# Arabidopsis thaliana At1g66430, Probable fructokinase-6, chloroplastic

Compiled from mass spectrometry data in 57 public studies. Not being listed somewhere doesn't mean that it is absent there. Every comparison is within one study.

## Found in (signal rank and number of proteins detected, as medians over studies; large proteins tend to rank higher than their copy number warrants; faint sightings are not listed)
dry seed  #270 of 2800 (1 study)
seed  #290 of 1400 (3 studies, 220 to 330)
seedling (Arabidopsis thaliana with Actinacidiphila bryophytorum)  #530 of 2400 (1 study)
seedling (Arabidopsis thaliana with Actinacidiphila cocklensis)  #540 of 2400 (1 study)
shoot  #840 of 4400 (5 studies, 430 to 1000)
seedling  #800 of 3800 (19 studies, middle half 600 to 920)
rosette  #770 of 3100 (4 studies, 320 to 1000)
leaf epidermis (Arabidopsis thaliana with Fusarium graminearum)  #880 of 3600 (1 study)
leaf  #820 of 2500 (15 studies, middle half 580 to 920)
whole plant  #1200 of 4600 (5 studies, 560 to 3500)
leaf epidermis  #1400 of 3700 (1 study)
root  #2100 of 6600 (5 studies, 1100 to 4700)

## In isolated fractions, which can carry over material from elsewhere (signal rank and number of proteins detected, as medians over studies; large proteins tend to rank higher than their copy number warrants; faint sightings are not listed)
seed, monosomes  #280 of 6300 (1 study)
seed, polysomes  #450 of 5300 (1 study)
cotyledon, soluble fraction  #420 of 1800 (1 study)
leaf, chloroplasts  #400 of 1400 (1 study)
hypocotyl, cytosol  #650 of 2900 (1 study)

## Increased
Cvi-0 vs Col-0, imbibed seeds, monosomal fraction — seeds of Arabidopsis thaliana accession Cvi-0 vs seeds of Arabidopsis thaliana accession Col-0 — 2.6× (n=3)
Cvi-0 vs Col-0, imbibed seeds, polysomal fraction — seeds of Arabidopsis thaliana accession Cvi-0 vs seeds of Arabidopsis thaliana accession Col-0 — 2× (n=3)
24 h white light vs 0 h (etiolated) — whole seedlings of Arabidopsis thaliana Col-0 grown 3 days in the dark — 1.6× (n=3)
48 h white light vs 0 h (etiolated) — whole seedlings of Arabidopsis thaliana Col-0 grown 3 days in the dark — 1.7× (n=3)
72 h white light vs 0 h (etiolated) — whole seedlings of Arabidopsis thaliana Col-0 grown 3 days in the dark — 2.1× (n=3)
96 h white light vs 0 h (etiolated) — whole seedlings of Arabidopsis thaliana Col-0 grown 3 days in the dark — 2× (n=3)

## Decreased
cold (5 °C, 7 days) in the dark vs 20 °C at standard light, both with dexamethasone — leaves of hydroponically grown Arabidopsis thaliana plants carrying dexamethasone-inducible HvCKX2 (DEX:CKX) — 1.6×
48 h vs 26 h after imbibition — seeds of Arabidopsis thaliana Col-0 — 2.6× (n=3)
rof1 rof2 double mutant vs wild type, both at 22 °C — rof1 rof2 double mutant Arabidopsis thaliana seedlings vs wild-type Arabidopsis thaliana seedlings — 1.7× (n=3)
lincomycin vs untreated, in Col-0 — 6-day-old Arabidopsis thaliana Col-0 seedlings — 2.2× (n=3)
lincomycin vs untreated, in gun1-102 mutant — 6-day-old Arabidopsis thaliana gun1-102 mutant seedlings — 1.9× (n=3)
48 h phosphate resupply vs continued phosphate starvation — shoots of Arabidopsis thaliana seedlings — 1.7× (n=4)
nitrogen starvation vs control with nitrogen, in atg5 knockout — Arabidopsis thaliana plants — 1.8× (n=4)